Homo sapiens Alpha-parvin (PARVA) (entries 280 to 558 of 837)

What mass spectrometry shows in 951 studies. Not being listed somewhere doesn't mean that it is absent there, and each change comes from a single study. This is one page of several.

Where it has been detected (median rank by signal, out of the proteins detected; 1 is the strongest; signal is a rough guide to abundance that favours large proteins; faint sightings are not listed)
HCA2 fibroblasts  rank 1100 of 2000 (1 study)
neural progenitor cells  rank 1900 of 6500 (4 studies, 1300 to 3400)
H292 cells  rank 980 of 1700 (1 study)
mature scar  rank 900 of 1400 (1 study)
SW480 cells  rank 2000 of 6700 (8 studies, middle half 1700 to 2500)
Panc 10.05 cells  rank 1800 of 5500 (1 study)
trophoblast stem cells  rank 1700 of 5200 (2 studies, 1500 to 2000)
hepatic progenitor cells  rank 1400 of 3400 (1 study)
thyroid gland  rank 1500 of 4100 (2 studies, 1400 to 1700)
ACHN cells  rank 1400 of 3400 (1 study)
HUVEC-CS cells  rank 1900 of 5900 (1 study)
HBEC3-KT cells  rank 1600 of 4600 (1 study)
glioblastoma cells  rank 2000 of 6800 (4 studies, 610 to 3800)
hTERT RPE-1 cells  rank 2100 of 7100 (3 studies, 1500 to 2200)
SK-HEP-1 cells  rank 1500 of 3600 (1 study)
SW480 and SW620 cells  rank 1500 of 3700 (1 study)
PSN1 cells  rank 2300 of 8900 (1 study)
pancreas  rank 1700 of 4500 (5 studies, 1600 to 2700)
BT-474 cells  rank 1900 of 5800 (4 studies, 1500 to 3200)
ECRF24 cells  rank 1400 of 3300 (1 study)
spleen  rank 1400 of 3200 (1 study)
iPSC-derived neural cells  rank 2300 of 8300 (1 study)
tubulointerstitium  rank 900 of 1300 (1 study)
OECM-1 cells  rank 2000 of 6700 (1 study)
melanoma  rank 2100 of 7300 (3 studies, 1700 to 2800)
esophagus  rank 1700 of 4600 (4 studies, 1100 to 2300)
lung alveoli  rank 1000 of 1700 (1 study)
AsPC-1 cells  rank 1600 of 4000 (3 studies, 1500 to 1900)
pleura  rank 1900 of 5500 (1 study)
A549 cells (Homo sapiens with Influenza A virus)  rank 2100 of 7100 (4 studies, 1800 to 3800)
QBI-293 cells  rank 2100 of 7000 (1 study)
amnion  rank 1200 of 2100 (1 study)
Caki-1 cells  rank 1300 of 2800 (2 studies, 1300 to 1400)
endometrium  rank 1600 of 4000 (1 study)
ES-2 cells  rank 1800 of 4800 (1 study)
outer annulus fibrosus  rank 1000 of 1500 (1 study)
HCT-15 cells  rank 1900 of 5400 (1 study)
MDA-MB-468 cells  rank 2100 of 6700 (3 studies, 1500 to 2800)
A549 cells (Homo sapiens with Simian adenovirus Y25 with Severe acute respiratory syndrome coronavirus 2)  rank 2100 of 6400 (1 study)
NCI-H1650 cells  rank 1500 of 3300 (1 study)
N/TERT keratinocytes  rank 1800 of 4700 (1 study)
ovarian clear cell carcinoma cells  rank 2000 of 6100 (1 study)
BEAS-2B cells  rank 1900 of 5100 (2 studies, 1600 to 2100)
SW620 cells  rank 2100 of 6700 (4 studies, 1800 to 2300)
UM-UC-3 cells  rank 1700 of 4100 (2 studies, 920 to 2400)
LN-229 cells  rank 1400 of 2900 (1 study)
colon cancer cells  rank 2000 of 6100 (1 study)
UPMD2 cells  rank 1500 of 3200 (1 study)
fibroblasts (Homo sapiens with Human betaherpesvirus 5)  rank 2200 of 6900 (1 study)
DKFZ-BT66 cells  rank 2000 of 5700 (1 study)
SNU-C5 cells (Homo sapiens with Escherichia coli)  rank 2500 of 9100 (1 study)
bile  rank 1200 of 2000 (2 studies, 1100 to 1300)
decidua  rank 1100 of 1900 (1 study)
tumor pericytes  rank 2000 of 5600 (1 study)
ovarian carcinoma  rank 1700 of 4400 (1 study)
HFF cells infected with parasites (Toxoplasma gondii with Homo sapiens)  rank 1700 of 4000 (1 study)
Caki-2 cells  rank 1500 of 3300 (1 study)
OVSAHO cells  rank 1900 of 5000 (1 study)
HFE cells  rank 1100 of 1700 (1 study)
pancreatic islets  rank 1800 of 4700 (3 studies, 1800 to 2100)
placenta  rank 1100 of 1600 (3 studies, 870 to 1200)
pancreatic cancer cells  rank 2200 of 7000 (2 studies, 1700 to 2800)
aortic smooth muscle cells  rank 1900 of 5300 (1 study)
intestinal epithelial cell monolayers  rank 2000 of 5500 (1 study)
KURAMOCHI cells  rank 1900 of 5100 (1 study)
osteosarcoma cells  rank 2300 of 7100 (1 study)
colon organoids  rank 2300 of 7500 (1 study)
HGEK-16 gingival keratinocytes (Homo sapiens with Aggregatibacter aphrophilus)  rank 1500 of 3300 (1 study)
keratinocytes  rank 1700 of 4000 (5 studies, 1200 to 1900)
MCF10A cells  rank 2000 of 5600 (9 studies, middle half 1600 to 2700)
granulosa cells  rank 1700 of 4000 (4 studies, 790 to 1900)
SUIT-2 cells  rank 1200 of 2100 (1 study)
stem cell-derived islets  rank 1800 of 4700 (1 study)
nasal epithelium ALI culture  rank 1800 of 4300 (1 study)
CaOV3 cells  rank 1900 of 5000 (1 study)
nasal epithelium ALI culture (Homo sapiens with Severe acute respiratory syndrome coronavirus 2)  rank 1800 of 4300 (1 study)
breast cell lines  rank 1300 of 2300 (1 study)
glioblastoma stem cells  rank 1600 of 3400 (1 study)
DLD-1 cells  rank 1900 of 4600 (7 studies, 1000 to 3100)
LN-18 cells  rank 1300 of 2300 (1 study)
NCI-H838 cells  rank 1600 of 3100 (1 study)
olfactory bulb  rank 1500 of 3000 (2 studies, 1400 to 1700)
breast tumor  rank 1600 of 3200 (5 studies, 1500 to 1900)
HepaRG cells  rank 1300 of 2200 (2 studies)
MDA-MB-415 cells  rank 1800 of 4000 (1 study)
HGEK-16 gingival keratinocytes  rank 1600 of 3100 (1 study)
KM12L4a cells  rank 2100 of 5600 (1 study)
C-28/I2 cells  rank 1700 of 3800 (1 study)
skull  rank 1800 of 4200 (2 studies, 1500 to 2200)
cerebral organoids  rank 2500 of 7500 (3 studies, 2000 to 2900)
intrahepatic cholangiocarcinoma cell lines  rank 1500 of 2700 (1 study)
internal thoracic artery endothelial cells  rank 1600 of 3000 (1 study)
enteroids  rank 2300 of 6300 (1 study)
neuroblastoma cells  rank 1800 of 3800 (1 study)
telencephalic organoids  rank 2200 of 5900 (1 study)
MNT-1 cells  rank 2200 of 5800 (2 studies, 2100 to 2200)
Calu-3 cells (Homo sapiens with Severe acute respiratory syndrome coronavirus 2)  rank 2500 of 7400 (4 studies, 1700 to 4000)
SUM159PT cells  rank 2100 of 5600 (4 studies, 730 to 3200)
iPSC-derived podocytes  rank 1700 of 3400 (1 study)
HGEK-16 gingival keratinocytes (Homo sapiens with Aggregatibacter aphrophilus with Aggregatibacter actinomycetemcomitans)  rank 1700 of 3300 (1 study)
SNU-C5 cells  rank 2600 of 8000 (1 study)
muscle-tendon tissue  rank 1600 of 3000 (1 study)
SCC61 cells  rank 1700 of 3300 (1 study)
colon goblet cells  rank 2400 of 6800 (1 study)
proximal tubular epithelial cells  rank 2300 of 6400 (1 study)
craniopharyngioma  rank 1800 of 3600 (1 study)
T47D cells  rank 2100 of 5200 (4 studies, 1600 to 2500)
KYSE-270 cells  rank 2700 of 8300 (1 study)
NCI-H292 cells  rank 1300 of 2000 (1 study)
midbrain organoids  rank 2300 of 6300 (1 study)
HGEK-16 gingival keratinocytes (Homo sapiens with Aggregatibacter actinomycetemcomitans)  rank 1700 of 3300 (1 study)
H1299 cells  rank 2500 of 7300 (3 studies, 2200 to 2700)
GP2d cells  rank 2300 of 6200 (1 study)
HCT116 cells  rank 2300 of 5900 (26 studies, middle half 2000 to 3000)
OKF6/TERT1 cells  rank 1900 of 4100 (1 study)
SW1463 cells  rank 2800 of 8600 (1 study)
anterior lens capsule  rank 2200 of 5500 (1 study)
A549-ACE2 cells (Homo sapiens with Severe acute respiratory syndrome-related coronavirus)  rank 2300 of 5700 (1 study)
pheochromocytoma cells  rank 1800 of 3600 (1 study)
LS174T cells  rank 2300 of 6000 (1 study)
double-positive cells  rank 2300 of 5800 (1 study)
myospheres  rank 1500 of 2500 (1 study)
143B cells  rank 2000 of 4500 (1 study)
cultured breast cell line  rank 2500 of 6900 (1 study)
MelJuSo cells  rank 2500 of 6700 (1 study)
SK-N-SH cells (Homo sapiens with West Nile virus)  rank 1700 of 3200 (1 study)
A549 cells (Homo sapiens with Severe acute respiratory syndrome coronavirus 2)  rank 1900 of 4100 (4 studies, 860 to 2200)
451Lu cells  rank 1900 of 4000 (1 study)
luminal progenitor cells  rank 2300 of 5800 (1 study)
tear fluid  rank 1700 of 3200 (2 studies, 1700 to 1800)
cardiac organoids  rank 2200 of 5000 (2 studies, 1700 to 2600)
hepatocyte spheroids  rank 1700 of 3200 (3 studies, 1500 to 1900)
H441 cells  rank 2700 of 7700 (2 studies, 2500 to 2900)
oral squamous cell carcinoma  rank 2100 of 4600 (1 study)
NT2-D1 cells  rank 2100 of 4800 (1 study)
BT-549 cells  rank 2600 of 7000 (3 studies, 2000 to 4700)
pancreatic duct-like organoids  rank 2200 of 5200 (2 studies, 2100 to 2400)
SK-N-SH cells (Homo sapiens with Japanese encephalitis virus)  rank 1800 of 3200 (1 study)
hepatocytes  rank 2000 of 4100 (7 studies, 1600 to 2700)
RT-112 cells  rank 1600 of 2600 (1 study)
SF188 cells  rank 1600 of 2800 (1 study)
amniotic fluid cells  rank 1600 of 2700 (1 study)
Ewing sarcoma cells  rank 2700 of 7300 (1 study)
Hep3B2.1-7 cells  rank 2600 of 6600 (1 study)
H4 neuroglioma cells  rank 1900 of 3500 (1 study)
medulloblastoma  rank 2800 of 7700 (2 studies, 2200 to 3300)
Hs 766T cells  rank 1600 of 2400 (2 studies, 1400 to 1700)
metastatic pancreatic ductal adenocarcinoma tumor  rank 2700 of 7000 (1 study)
MEL202 R625G-DEG cells  rank 2800 of 7900 (1 study)
BT-20 cells  rank 2500 of 6000 (2 studies, 2100 to 2900)
tumor interstitial fluid  rank 1500 of 2200 (1 study)
skeletal muscle  rank 1800 of 3200 (5 studies, 610 to 2700)
SK-N-SH cells  rank 1900 of 3300 (1 study)
U251 cells  rank 2400 of 5400 (3 studies, 1600 to 2400)
HCCLM3 cells  rank 2500 of 5800 (1 study)
A375 cells  rank 2500 of 6100 (11 studies, middle half 2100 to 3100)
iPSC-derived midbrain dopaminergic neurons  rank 2700 of 6800 (2 studies, 1900 to 3400)
H226 cells  rank 1800 of 3100 (1 study)
2102Ep cells  rank 1800 of 3200 (1 study)
EGI-1 cells  rank 2500 of 5800 (1 study)
3D bone model  rank 1900 of 3300 (1 study)
retina  rank 2100 of 4100 (2 studies, 1400 to 2800)
NIH:OVCAR-3 cells  rank 2300 of 4900 (1 study)
OVCAR-8 cells  rank 2600 of 6300 (2 studies, 2000 to 3200)
A549 cells (Homo sapiens with Human adenovirus C serotype 5)  rank 2500 of 5600 (1 study)
soleus muscle  rank 2200 of 4700 (2 studies, 1900 to 2500)
patient-derived tumoroids  rank 2700 of 6600 (1 study)
colorectal adenoma  rank 2400 of 5200 (2 studies, 1900 to 2900)
SK-N-SH cells (Homo sapiens with Severe acute respiratory syndrome coronavirus 2)  rank 2300 of 4600 (1 study)
IGROV1 cells  rank 2400 of 5200 (1 study)
Capan-2 cells  rank 1600 of 2400 (3 studies, 1300 to 1900)
PL45 cells  rank 1700 of 2500 (1 study)
SH-SY5Y cells  rank 3100 of 8400 (5 studies, 1400 to 4700)
LM3 cells  rank 2400 of 5300 (1 study)
HCC1937 cells  rank 2200 of 4100 (1 study)
HepG2 cells  rank 2700 of 6400 (18 studies, middle half 2200 to 3100)
bronchoalveolar lavage fluid  rank 2300 of 4600 (1 study)
embryoid bodies  rank 2900 of 7200 (1 study)
RKO cells  rank 2800 of 6500 (6 studies, 2000 to 3700)
Ewing sarcoma xenograft tumors (Homo sapiens with Mus musculus)  rank 2600 of 5600 (1 study)
CA1 region of hippocampus  rank 2500 of 5300 (1 study)
TT cells  rank 3100 of 8100 (1 study)
cultured cancer cells  rank 3200 of 8300 (1 study)
1BR3-hTERT cells  rank 3000 of 7400 (1 study)
HepAD38 cells  rank 2300 of 4400 (1 study)
N/TERT-1 keratinocytes  rank 2900 of 6900 (1 study)
2-cell embryo  rank 2700 of 6100 (1 study)
prefrontal cortex  rank 3300 of 8500 (1 study)
cardiac microtissue  rank 2000 of 3300 (1 study)
medulla oblongata  rank 1900 of 2900 (1 study)
Caco-2 cells (Homo sapiens with Severe acute respiratory syndrome coronavirus 2)  rank 2500 of 5100 (4 studies, 1800 to 3000)
trophectoderm-like cells  rank 3300 of 8600 (1 study)
cerebral cortex  rank 2700 of 5600 (3 studies, 2600 to 3300)
high-grade glioma  rank 2400 of 4600 (1 study)
epidermis of skin equivalent  rank 2200 of 3700 (1 study)
sonicate fluid  rank 1900 of 2700 (1 study)
KM12C cells  rank 3000 of 6800 (1 study)
brainstem  rank 2300 of 4000 (1 study)
MCF7-TR cells  rank 2100 of 3100 (1 study)
skin tumor  rank 3000 of 6500 (1 study)
MIA PaCa-2 cells  rank 2800 of 5600 (8 studies, middle half 1700 to 3100)
bladder cancer cell lines  rank 2600 of 4900 (1 study)
embryonic stem cells  rank 3100 of 7200 (5 studies, 2600 to 4200)
hESC-derived organoids  rank 3100 of 7200 (1 study)
brain  rank 2600 of 4900 (4 studies, 2500 to 3600)
AC16 cells (Homo sapiens with Severe acute respiratory syndrome coronavirus 2)  rank 2500 of 4400 (1 study)
HEK293T cells  rank 3000 of 6700 (20 studies, middle half 2600 to 3400)
medulloblastoma tumor  rank 3400 of 8300 (1 study)
stem cell-derived cerebral organoids  rank 2800 of 5600 (1 study)
THP-1 macrophages  rank 2800 of 5500 (5 studies, 740 to 3200)
22Rv1 cells  rank 2700 of 5200 (5 studies, 1600 to 4600)
premotor cortex  rank 2300 of 3700 (1 study)
germinal vesicle oocytes  rank 2900 of 6000 (1 study)
frontal lobe  rank 2000 of 2900 (1 study)
Huh7 cells  rank 3200 of 7400 (9 studies, middle half 2400 to 3500)
sperm  rank 3100 of 6800 (2 studies, 1300 to 4900)
neurons  rank 2900 of 5800 (1 study)
GSC456 glioblastoma stem cells  rank 3200 of 7000 (1 study)
A549-ACE2 cells (Homo sapiens with Severe acute respiratory syndrome coronavirus 2)  rank 2900 of 5700 (3 studies, 2200 to 3400)
SW48 cells  rank 2200 of 3400 (1 study)
SQ20B cells  rank 2200 of 3200 (1 study)
temporal cortex  rank 2700 of 4800 (2 studies, 2500 to 2900)
A375R cells  rank 2900 of 5600 (1 study)
differentiated neurons  rank 2200 of 3200 (1 study)
perirhinal cortex  rank 2700 of 4900 (1 study)
iPSC-derived neuronal cells  rank 3400 of 7600 (1 study)
vertebra  rank 3000 of 5700 (1 study)
hippocampus  rank 2800 of 5000 (2 studies, 2800 to 2900)
iPSC-derived neurons  rank 3400 of 7400 (4 studies, 2400 to 5400)
skin organoid epidermis  rank 3400 of 7100 (1 study)
white matter  rank 3300 of 6900 (1 study)
SK-MEL-239 cells  rank 2800 of 4700 (1 study)
BxPC-3 cells  rank 2400 of 3400 (1 study)
Calu-3 cells  rank 3500 of 7400 (2 studies, 3200 to 3800)
MCF-7 cells  rank 3300 of 6700 (16 studies, middle half 2600 to 3700)
Merkel cell carcinoma xenograft tumor (Homo sapiens with Mus musculus)  rank 4200 of 11000 (1 study)
EBC-1 cells  rank 3400 of 7100 (1 study)
occipital cortex  rank 2500 of 3800 (1 study)
A549-ACE2 cells  rank 3100 of 5700 (3 studies, 2100 to 3500)
jejunal enterocytes  rank 3200 of 6200 (1 study)
SK-N-BE(2) cells  rank 3300 of 6600 (2 studies, 3000 to 3700)
CuFi-5 cells  rank 2500 of 3700 (1 study)
A431/CCKBR cells  rank 2400 of 3500 (1 study)
iPSC-derived midbrain progenitor cells  rank 3400 of 6700 (1 study)
SCC13 cells  rank 2700 of 4400 (1 study)
honeycomb cyst airway  rank 2500 of 3500 (1 study)
Caco-2 cells  rank 3000 of 5200 (5 studies, 1900 to 3400)
temporal lobe  rank 2500 of 3800 (1 study)
HK-2 cells (Homo sapiens with Severe acute respiratory syndrome coronavirus 2)  rank 2800 of 4300 (1 study)
AGS cells  rank 3000 of 5300 (3 studies, 2700 to 3100)
cerebellum  rank 2600 of 3800 (1 study)
iPSC-derived cortical neurons  rank 3100 of 5500 (2 studies, 3100 to 3200)
pelvis  rank 3100 of 5400 (1 study)
Burkitt lymphoma tumor  rank 3000 of 4900 (1 study)
RH36 cells  rank 2800 of 4300 (1 study)
KM12SM cells  rank 3500 of 6700 (1 study)
MCF7 and T47D cells  rank 3700 of 7400 (1 study)
substantia nigra  rank 3100 of 5200 (1 study)
pelvis bone marrow  rank 3200 of 5500 (1 study)
VCaP cells  rank 3700 of 7100 (1 study)
naive pluripotent stem cells  rank 2900 of 4300 (1 study)
OVCAR-3 cells  rank 4100 of 8700 (2 studies, 3300 to 4900)
THP-1 macrophages (Homo sapiens with Vaccinia virus)  rank 3700 of 7200 (1 study)
blastocyst  rank 3400 of 5800 (1 study)
HEK293 cells  rank 3800 of 7100 (26 studies, middle half 2800 to 4300)
induced neurons  rank 3700 of 6700 (4 studies, 2300 to 5200)
dentate gyrus  rank 3200 of 4900 (1 study)
induced hepatocytes  rank 3500 of 5900 (1 study)
induced pluripotent stem cells  rank 4000 of 7800 (11 studies, middle half 3700 to 4400)
T-REx-293 cells  rank 3800 of 7100 (2 studies, 2800 to 4800)
choroid plexus organoids  rank 3600 of 6300 (1 study)
Huh7 cells (Homo sapiens with SARS coronavirus)  rank 3700 of 6500 (1 study)
primary hepatocytes  rank 3400 of 5400 (2 studies, 3400 to 3500)
OV81.2 cells  rank 4000 of 7200 (1 study)
Huh7 cells (Homo sapiens with MERS coronavirus)  rank 3900 of 6900 (1 study)
1321N1 cells  rank 4900 of 11000 (1 study)
THP-1 cells  rank 3400 of 4900 (2 studies, 2600 to 4100)
SK-N-BE(2) cells (Homo sapiens with Human alphaherpesvirus 3)  rank 3600 of 5600 (1 study)
iPSC-derived dopaminergic neurons  rank 4500 of 8800 (1 study)